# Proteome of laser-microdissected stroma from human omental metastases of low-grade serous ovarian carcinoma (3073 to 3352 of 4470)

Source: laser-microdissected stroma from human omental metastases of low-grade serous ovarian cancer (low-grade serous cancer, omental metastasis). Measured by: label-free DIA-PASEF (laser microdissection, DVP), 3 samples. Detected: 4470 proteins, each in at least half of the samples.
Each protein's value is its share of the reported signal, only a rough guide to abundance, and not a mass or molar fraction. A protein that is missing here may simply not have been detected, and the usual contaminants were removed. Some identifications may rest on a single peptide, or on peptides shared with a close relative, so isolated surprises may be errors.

gene	protein name	abundance (ppm)	detected in
PGAM5	Serine/threonine-protein phosphatase PGAM5, mitochondrial	19	3/3
GNAI1	Guanine nucleotide-binding protein G(i) subunit alpha-1	19	3/3
TRIM56	E3 ubiquitin-protein ligase TRIM56	19	3/3
GUCY1A1	Guanylate cyclase soluble subunit alpha-1	19	3/3
ACSF3	Malonate--CoA ligase ACSF3, mitochondrial	19	3/3
TUBGCP2	Gamma-tubulin complex component 2	19	3/3
ARMC10	Armadillo repeat-containing protein 10	19	3/3
VPS8	Vacuolar protein sorting-associated protein 8 homolog	19	3/3
MAPKAPK2	MAP kinase-activated protein kinase 2	19	3/3
HLA-DPA1	HLA class II histocompatibility antigen, DP alpha 1 chain	19	3/3
WASHC2C	WASH complex subunit 2C	19	3/3
TIMP2	Metalloproteinase inhibitor 2	19	3/3
PRPF31	U4/U6 small nuclear ribonucleoprotein Prp31	19	3/3
WDR37	WD repeat-containing protein 37	19	3/3
UMPS	Uridine 5'-monophosphate synthase	19	3/3
GNG2	Guanine nucleotide-binding protein G(I)/G(S)/G(O) subunit gamma-2	19	3/3
DEPTOR	DEP domain-containing mTOR-interacting protein	19	3/3
PIP4K2B	Phosphatidylinositol 5-phosphate 4-kinase type-2 beta	19	3/3
GFPT2	Glutamine--fructose-6-phosphate aminotransferase [isomerizing] 2	19	3/3
SMAP2	Stromal membrane-associated protein 2	19	3/3
CEP170	Centrosomal protein of 170 kDa	19	3/3
ZFR	Zinc finger RNA-binding protein	19	3/3
DIP2A	Disco-interacting protein 2 homolog A	19	3/3
EFCAB5	EF-hand calcium-binding domain-containing protein 5	19	2/3
SLC30A1	Proton-coupled zinc antiporter SLC30A1	19	2/3
ITGAM	Integrin alpha-M	19	3/3
SUGP2	SURP and G-patch domain-containing protein 2	19	3/3
PLEKHA5	Pleckstrin homology domain-containing family A member 5	19	3/3
CCDC88A	Girdin	19	3/3
NHLRC2	NHL repeat-containing protein 2	19	3/3
PBDC1	Protein PBDC1	19	3/3
PCYT2	Ethanolamine-phosphate cytidylyltransferase	18	3/3
COG8	Conserved oligomeric Golgi complex subunit 8	18	3/3
MAP2K6	Dual specificity mitogen-activated protein kinase kinase 6	18	3/3
LYRM4	LYR motif-containing protein 4	18	3/3
C4B	Complement C4-B	18	3/3
HIBADH	3-hydroxyisobutyrate dehydrogenase, mitochondrial	18	3/3
EIF4G3	Eukaryotic translation initiation factor 4 gamma 3	18	3/3
UACA	Uveal autoantigen with coiled-coil domains and ankyrin repeats	18	3/3
APOL1	Apolipoprotein L1	18	3/3
CLIP1	CAP-Gly domain-containing linker protein 1	18	3/3
NDUFB9	NADH dehydrogenase [ubiquinone] 1 beta subcomplex subunit 9	18	3/3
KDM5A	Isoform of P29375, Lysine-specific demethylase 5A	18	3/3
ERC1	ELKS/Rab6-interacting/CAST family member 1	18	3/3
FAM50A	Protein FAM50A	18	3/3
DMD	Dystrophin	18	3/3
PAK1	Serine/threonine-protein kinase PAK 1	18	3/3
PRPF39	Pre-mRNA-processing factor 39	18	3/3
S100P	Protein S100-P	18	2/3
ARHGEF17	Rho guanine nucleotide exchange factor 17	18	3/3
ENOPH1	Enolase-phosphatase E1	18	3/3
PLCG1	1-phosphatidylinositol 4,5-bisphosphate phosphodiesterase gamma-1	18	3/3
ABHD10	Palmitoyl-protein thioesterase ABHD10, mitochondrial	18	3/3
GTF2F2	General transcription factor IIF subunit 2	18	3/3
KIFBP	KIF-binding protein	18	3/3
LZIC	Protein LZIC	18	3/3
GM2A	Ganglioside GM2 activator	18	3/3
VKORC1L1	Vitamin K epoxide reductase complex subunit 1-like protein 1	18	3/3
ZPR1	Zinc finger protein ZPR1	18	3/3
SIAE	Sialate O-acetylesterase	18	3/3
SEC11C	Signal peptidase complex catalytic subunit SEC11C	18	3/3
FAM114A2	Protein FAM114A2	18	3/3
AKAP13	A-kinase anchor protein 13	18	3/3
SMARCB1	SWI/SNF-related matrix-associated actin-dependent regulator of chromatin subfamily B member 1	18	3/3
NDRG3	Protein NDRG3	18	3/3
PTP4A2	Protein tyrosine phosphatase type IVA 2	18	3/3
TBL2	Transducin beta-like protein 2	18	3/3
WASHC4	WASH complex subunit 4	18	3/3
NOP16	Nucleolar protein 16	18	2/3
NDUFS6	NADH dehydrogenase [ubiquinone] iron-sulfur protein 6, mitochondrial	18	3/3
LSAMP	Limbic system-associated membrane protein	18	2/3
RAB8A	Ras-related protein Rab-8A	18	3/3
MRPS2	Small ribosomal subunit protein uS2m	18	3/3
MFF	Mitochondrial fission factor	18	3/3
MSH2	DNA mismatch repair protein Msh2	18	3/3
FAM120B	Constitutive coactivator of peroxisome proliferator-activated receptor gamma	18	3/3
SMIM20	Small integral membrane protein 20	18	3/3
SHPK	Sedoheptulokinase	18	3/3
CRLF3	Cytokine receptor-like factor 3	18	3/3
PLCD1	1-phosphatidylinositol 4,5-bisphosphate phosphodiesterase delta-1	18	3/3
LRRFIP2	Leucine-rich repeat flightless-interacting protein 2	18	3/3
UBE4A	Ubiquitin conjugation factor E4 A	18	3/3
GFM1	Elongation factor G, mitochondrial	18	2/3
DCK	Deoxycytidine kinase	18	3/3
CPSF3	Cleavage and polyadenylation specificity factor subunit 3	18	3/3
LETM1	Mitochondrial proton/calcium exchanger protein	18	3/3
TPSB2/TPSAB1	Tryptase beta-2	18	2/3
DIAPH1	Protein diaphanous homolog 1	18	3/3
NADSYN1	Glutamine-dependent NAD(+) synthetase	18	3/3
SMARCE1	SWI/SNF-related matrix-associated actin-dependent regulator of chromatin subfamily E member 1	18	3/3
GOLPH3	Golgi phosphoprotein 3	18	3/3
PRKAB1	5'-AMP-activated protein kinase subunit beta-1	18	3/3
THYN1	Thymocyte nuclear protein 1	18	3/3
RABEP2	Rab GTPase-binding effector protein 2	18	3/3
CSNK2A2	Casein kinase II subunit alpha'	18	3/3
FILIP1L	Filamin A-interacting protein 1-like	18	2/3
C1RL	Complement C1r subcomponent-like protein	18	3/3
TPMT	Thiopurine S-methyltransferase	18	3/3
TRAPPC5	Trafficking protein particle complex subunit 5	17	3/3
MRPL58	Large ribosomal subunit protein mL62	17	2/3
VAV1	Proto-oncogene vav	17	3/3
POLR2A	DNA-directed RNA polymerase II subunit RPB1	17	3/3
ZC3H15	Zinc finger CCCH domain-containing protein 15	17	3/3
CCDC86	Coiled-coil domain-containing protein 86	17	3/3
NCDN	Neurochondrin	17	3/3
CREB1	Cyclic AMP-responsive element-binding protein 1	17	3/3
NOSIP	Nitric oxide synthase-interacting protein	17	3/3
CDH5	Cadherin-5	17	3/3
ERG28	Ergosterol biosynthetic protein 28 homolog	17	3/3
GATAD2B	Transcriptional repressor p66-beta	17	3/3
SCAMP3	Secretory carrier-associated membrane protein 3	17	3/3
EML1	Echinoderm microtubule-associated protein-like 1	17	3/3
PPIH	Peptidyl-prolyl cis-trans isomerase H	17	3/3
EMILIN3	EMILIN-3	17	2/3
STK10	Serine/threonine-protein kinase 10	17	3/3
NCOR2	Nuclear receptor corepressor 2	17	3/3
HMGB3	High mobility group protein B3	17	2/3
THOP1	Thimet oligopeptidase	17	3/3
NUP62	Nuclear pore glycoprotein p62	17	3/3
CPSF2	Cleavage and polyadenylation specificity factor subunit 2	17	3/3
NFS1	Cysteine desulfurase	17	3/3
ASL	Argininosuccinate lyase	17	3/3
SCLY	Selenocysteine lyase	17	3/3
SPHK1	Sphingosine kinase 1	17	2/3
AQR	RNA helicase aquarius	17	3/3
CRELD1	Protein disulfide isomerase CRELD1	17	3/3
PZP	Pregnancy zone protein	17	3/3
CELSR1	Cadherin EGF LAG seven-pass G-type receptor 1	17	3/3
CBX5	Chromobox protein homolog 5	17	3/3
SLC39A6	Zinc transporter ZIP6	17	3/3
PNPLA8	Calcium-independent phospholipase A2-gamma	17	3/3
RP2	Protein XRP2	17	3/3
CD81	CD81 antigen	17	3/3
ELMO1	Engulfment and cell motility protein 1	17	3/3
NUP37	Nucleoporin Nup37	17	3/3
SULT1A3/SULT1A4	Sulfotransferase 1A3	17	3/3
SH3KBP1	SH3 domain-containing kinase-binding protein 1	17	3/3
RRM2B	Ribonucleoside-diphosphate reductase subunit M2 B	17	3/3
NRCAM	Neuronal cell adhesion molecule	17	2/3
KIF1A	Kinesin-like protein KIF1A	17	3/3
CUX1	Protein CASP	17	3/3
FNBP1	Formin-binding protein 1	17	3/3
DIS3	Exosome complex exonuclease RRP44	17	3/3
ZC3HAV1L	Zinc finger CCCH-type antiviral protein 1-like	17	3/3
CDC40	Pre-mRNA-processing factor 17	17	3/3
POFUT1	GDP-fucose protein O-fucosyltransferase 1	17	3/3
LRBA	Lipopolysaccharide-responsive and beige-like anchor protein	17	3/3
GIPC1	PDZ domain-containing protein GIPC1	17	3/3
SH3BP1	SH3 domain-binding protein 1	17	3/3
DHCR7	7-dehydrocholesterol reductase	17	3/3
SMPD4	Sphingomyelin phosphodiesterase 4	17	3/3
SMURF1	E3 ubiquitin-protein ligase SMURF1	17	3/3
NTPCR	Cancer-related nucleoside-triphosphatase	17	3/3
TBXAS1	Thromboxane-A synthase	17	3/3
FYTTD1	UAP56-interacting factor	17	3/3
MEPCE	7SK snRNA methylphosphate capping enzyme	17	3/3
PPP2R5E	Serine/threonine-protein phosphatase 2A 56 kDa regulatory subunit epsilon isoform	17	3/3
JPT1	Jupiter microtubule associated homolog 1	17	3/3
QTRT1	Queuine tRNA-ribosyltransferase catalytic subunit 1	17	3/3
MAP3K19	Mitogen-activated protein kinase kinase kinase 19	17	2/3
ADAMTSL1	ADAMTS-like protein 1	17	2/3
PPIL3	Peptidyl-prolyl cis-trans isomerase-like 3	17	3/3
TBK1	Serine/threonine-protein kinase TBK1	17	3/3
SART1	U4/U6.U5 tri-snRNP-associated protein 1	17	3/3
POLR2C	DNA-directed RNA polymerase II subunit RPB3	17	3/3
TCEAL4	Transcription elongation factor A protein-like 4	17	3/3
COMMD4	COMM domain-containing protein 4	17	3/3
LPCAT1	Lysophosphatidylcholine acyltransferase 1	17	3/3
ACSS2	Acetyl-coenzyme A synthetase, cytoplasmic	17	3/3
CD2AP	CD2-associated protein	17	3/3
MSRA	Mitochondrial peptide methionine sulfoxide reductase	17	3/3
NCKIPSD	NCK-interacting protein with SH3 domain	17	3/3
SEC24B	Protein transport protein Sec24B	17	3/3
PDS5B	Sister chromatid cohesion protein PDS5 homolog B	17	3/3
ANG	Angiogenin	17	3/3
MEGF6	Multiple epidermal growth factor-like domains protein 6	17	2/3
GCLM	Glutamate--cysteine ligase regulatory subunit	17	3/3
MPZL1	Myelin protein zero-like protein 1	17	2/3
GOLGA2	Golgin subfamily A member 2	17	3/3
LLGL1	Lethal(2) giant larvae protein homolog 1	17	3/3
MOXD1	DBH-like monooxygenase protein 1	17	3/3
POLR1D	DNA-directed RNA polymerases I and III subunit RPAC2	17	2/3
NCK2	Cytoplasmic protein NCK2	17	3/3
GLTP	Glycolipid transfer protein	17	3/3
NIBAN1	Protein Niban 1	17	3/3
NIF3L1	NIF3-like protein 1	17	3/3
EXOSC4	Exosome complex component RRP41	17	3/3
NMI	N-myc-interactor	17	3/3
STX4	Syntaxin-4	16	3/3
VPS45	Vacuolar protein sorting-associated protein 45	16	3/3
FBXO22	F-box only protein 22	16	3/3
IBA57	Iron-sulfur cluster assembly factor IBA57, mitochondrial	16	3/3
PIH1D1	PIH1 domain-containing protein 1	16	3/3
GATM	Glycine amidinotransferase, mitochondrial	16	3/3
KLC4	Kinesin light chain 4	16	3/3
CCDC93	Coiled-coil domain-containing protein 93	16	3/3
EXOC7	Exocyst complex component 7	16	3/3
IPO8	Importin-8	16	3/3
POLR2L	DNA-directed RNA polymerases I, II, and III subunit RPABC5	16	3/3
ABCD3	ATP-binding cassette sub-family D member 3	16	3/3
ECM2	Extracellular matrix protein 2	16	3/3
GGT3P/GGT1/GGT2P	Putative glutathione hydrolase 3 proenzyme	16	3/3
LACTB	Serine beta-lactamase-like protein LACTB, mitochondrial	16	3/3
HSD17B11	Estradiol 17-beta-dehydrogenase 11	16	3/3
PLEKHF1	Pleckstrin homology domain-containing family F member 1	16	3/3
SLC7A5	Large neutral amino acids transporter small subunit 1	16	2/3
KCNAB2	Voltage-gated potassium channel subunit beta-2	16	3/3
PRPF38A	Pre-mRNA-splicing factor 38A	16	3/3
YIPF6	Protein YIPF6	16	3/3
TSNAX	Translin-associated protein X	16	3/3
COQ9	Ubiquinone biosynthesis protein COQ9, mitochondrial	16	3/3
TBC1D23	TBC1 domain family member 23	16	3/3
NPEPL1	Probable aminopeptidase NPEPL1	16	3/3
HPRT1	Hypoxanthine-guanine phosphoribosyltransferase	16	3/3
PLIN4	Perilipin-4	16	2/3
FLYWCH2	FLYWCH family member 2	16	3/3
KHDRBS3	KH domain-containing, RNA-binding, signal transduction-associated protein 3	16	3/3
LSM14A	Protein LSM14 homolog A	16	3/3
AFAP1	Actin filament-associated protein 1	16	3/3
RGS10	Regulator of G-protein signaling 10	16	3/3
ALDH3B1	Aldehyde dehydrogenase family 3 member B1	16	3/3
PPP2R5D	Serine/threonine-protein phosphatase 2A 56 kDa regulatory subunit delta isoform	16	3/3
PPFIA1	Liprin-alpha-1	16	3/3
MRPL19	Large ribosomal subunit protein bL19m	16	3/3
HBS1L	HBS1-like protein	16	3/3
AUP1	Lipid droplet-regulating VLDL assembly factor AUP1	16	3/3
MRTO4	mRNA turnover protein 4 homolog	16	3/3
NT5C2	Cytosolic purine 5'-nucleotidase	16	3/3
DPH6	Diphthine--ammonia ligase	16	2/3
DPP9	Dipeptidyl peptidase 9	16	3/3
TBCE	Isoform of Q15813, Tubulin-specific chaperone E	16	3/3
RIDA	2-iminobutanoate/2-iminopropanoate deaminase	16	3/3
GUCY1B1	Guanylate cyclase soluble subunit beta-1	16	3/3
PIBF1	Progesterone-induced-blocking factor 1	16	2/3
SERPINA7	Thyroxine-binding globulin	16	3/3
DNAJC11	DnaJ homolog subfamily C member 11	16	3/3
MOV10	Helicase MOV-10	16	3/3
SLFN11	Schlafen family member 11	16	3/3
SEPTIN5	Septin-5	16	3/3
CDIPT	CDP-diacylglycerol--inositol 3-phosphatidyltransferase	16	3/3
TBC1D8B	TBC1 domain family member 8B	16	3/3
YIPF4	Protein YIPF4	16	2/3
EMC2	ER membrane protein complex subunit 2	16	3/3
TAOK3	Serine/threonine-protein kinase TAO3	16	3/3
NR2F2	COUP transcription factor 2	16	3/3
PPM1G	Protein phosphatase 1G	16	3/3
ATL2	Atlastin-2	16	3/3
PHYHD1	Phytanoyl-CoA dioxygenase domain-containing protein 1	16	3/3
MMP23B	Matrix metalloproteinase-23	16	3/3
PIP4K2A	Phosphatidylinositol 5-phosphate 4-kinase type-2 alpha	16	3/3
BRD4	Bromodomain-containing protein 4	16	3/3
SCD5	Stearoyl-CoA desaturase 5	16	3/3
PEX5	Peroxisomal targeting signal 1 receptor	16	3/3
ITPK1	Inositol-tetrakisphosphate 1-kinase	16	3/3
GYS1	Glycogen [starch] synthase, muscle	15	3/3
MAP2K2	Dual specificity mitogen-activated protein kinase kinase 2	15	3/3
SLC1A5	Neutral amino acid transporter B(0)	15	3/3
FKBP14	Peptidyl-prolyl cis-trans isomerase FKBP14	15	2/3
MME	Neprilysin	15	2/3
XRCC1	DNA repair protein XRCC1	15	3/3
AGO2	Protein argonaute-2	15	3/3
ARFGEF1	Brefeldin A-inhibited guanine nucleotide-exchange protein 1	15	3/3
GZMA	Granzyme A	15	2/3
NUP43	Nucleoporin Nup43	15	3/3
LAS1L	Ribosomal biogenesis protein LAS1L	15	3/3
SF3B4	Splicing factor 3B subunit 4	15	3/3
EPB41L1	Band 4.1-like protein 1	15	3/3
NPC1L1	NPC1-like intracellular cholesterol transporter 1	15	2/3
SLC66A3	Solute carrier family 66 member 3	15	3/3
NECTIN4	Nectin-4	15	2/3
RABGAP1L	Rab GTPase-activating protein 1-like	15	3/3
PNPT1	Polyribonucleotide nucleotidyltransferase 1, mitochondrial	15	3/3
CUL2	Cullin-2	15	3/3
HDHD5	Haloacid dehalogenase-like hydrolase domain-containing 5	15	3/3
HABP2	Factor VII-activating protease	15	2/3
CPT1A	Carnitine O-palmitoyltransferase 1, liver isoform	15	3/3
RARRES2	Retinoic acid receptor responder protein 2	15	3/3
FHOD1	FH1/FH2 domain-containing protein 1	15	3/3
SGCB	Beta-sarcoglycan	15	3/3
EHBP1L1	EH domain-binding protein 1-like protein 1	15	2/3